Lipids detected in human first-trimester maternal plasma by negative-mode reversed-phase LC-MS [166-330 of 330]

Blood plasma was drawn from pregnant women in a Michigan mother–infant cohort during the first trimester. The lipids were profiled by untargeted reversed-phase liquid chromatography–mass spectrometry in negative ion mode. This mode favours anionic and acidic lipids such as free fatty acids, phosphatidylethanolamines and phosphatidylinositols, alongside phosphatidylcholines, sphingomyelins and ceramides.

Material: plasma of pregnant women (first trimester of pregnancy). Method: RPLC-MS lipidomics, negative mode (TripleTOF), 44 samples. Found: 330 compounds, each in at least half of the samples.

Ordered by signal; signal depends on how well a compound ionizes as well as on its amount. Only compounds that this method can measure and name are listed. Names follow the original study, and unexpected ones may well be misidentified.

rank	name
166	PI 36:1
167	FA 24:2
168	PE P-42:4
169	PC 33:1
170	FAHFA 40:5
171	PE 32:1
172	PE 37:6
173	PI 34:1
174	PG 36:0
175	Cer 42:1;O3
176	Cer 40:0;O3
177	PC 37:2
178	Cer 37:1;O2
179	PI 40:6
180	PE 37:5
181	PE 38:7
182	PE 36:0
183	PC 42:10
184	SM 36:3
185	SM 40:3
186	FAHFA 30:2
187	PC P-32:0
188	SM 30:1
189	PC 35:3
190	SM 36:0
191	PE P-37:2
192	PC 30:1
193	Cer 41:3;O2
194	PE P-35:2
195	PE P-39:4
196	PG 34:1
197	PC 37:6
198	FA 22:3
199	FAHFA 39:3
200	SM 43:1
201	PC P-32:1
202	LPE 22:5
203	PE P-37:5
204	LPC 15:0
205	PE 35:1
206	LPC 22:5
207	FAHFA 34:1
208	Cer 39:2;O2
209	PE P-40:2
210	Cer 32:1;O2
211	FAHFA 36:2
212	PC 31:0
213	LPE 20:3
214	SM 33:0
215	Cer 36:0;O2
216	PE P-38:1
217	SM 37:1
218	PE 38:1
219	PC P-40:6
220	FA 22:2
221	LPC 14:0
222	PG 33:0
223	PC 33:0
224	PC 35:1
225	SM 31:1
226	PE 37:3
227	PC 39:6
228	SM 35:2
229	LPC 20:2
230	LPC 20:1
231	PC P-38:6
232	SM 44:3
233	Cer 33:1;O2
234	Cer 38:2;O2
235	SM 39:2
236	PC 39:4
237	FAHFA 36:0
238	PE P-32:0
239	PE 35:4
240	PE P-36:6
241	PE P-34:4
242	Cer 34:2;O2
243	PC P-37:4
244	LPC 17:1
245	PE P-35:4
246	PE P-34:3
247	PE 37:2
248	FAHFA 40:6
249	PE P-37:6
250	LPC 18:3
251	PE P-35:1
252	FAHFA 32:1
253	LPC 20:5
254	PC 31:1
255	FAHFA 33:0
256	Cer 36:2;O2
257	PS 34:0
258	SM 33:2
259	PE 32:0
260	PG 36:3
261	FAHFA 34:5
262	PI 38:6
263	FAHFA 40:7
264	LPC 20:0
265	PE 33:1
266	PE 35:3
267	PG 34:2
268	PE P-32:1
269	FAHFA 35:4
270	PA 34:2
271	PC P-35:2
272	PE 34:1
273	PC 32:3
274	PE 35:0
275	PE P-40:1
276	PE 33:2
277	SM 34:3;O2
278	Cer 42:0;O2
279	Cer 41:0;O3
280	PE 32:2
281	LPC 22:4
282	PS 38:4
283	PC P-36:5
284	LPE 22:4
285	FA 24:3
286	SM 36:4;O2
287	FAHFA 44:11
288	FAHFA 36:4
289	PA 36:4
290	Cer 57:2;O2
291	LPC 22:0
292	FAHFA 42:3
293	PE 36:6
294	FAHFA 31:0
295	Cer 38:0;O3
296	PE 34:4
297	PE P-32:2
298	PE 33:0
299	FAHFA 34:4
300	Cer 42:3;O2
301	LPE 24:0
302	PE 30:0
303	PC 34:5
304	PA 34:1
305	SM 44:2
306	PC 35:5
307	SM 44:1
308	FAHFA 42:7
309	PC 30:2
310	FAHFA 35:2
311	PE 40:2
312	LPC 24:0
313	PG 32:0
314	FAHFA 42:4
315	PA 38:6
316	PE 42:10
317	PC 42:4
318	PC 42:1
319	PC 26:0
320	LPE 18:3
321	Cer 49:1;O2
322	Cer 34:0;O3
323	SM 28:1
324	SM 30:2;O2
325	PC 33:3
326	PG 32:1
327	Cer 51:3;O2
328	FAHFA 32:0
329	PA 36:5
330	FAHFA 32:3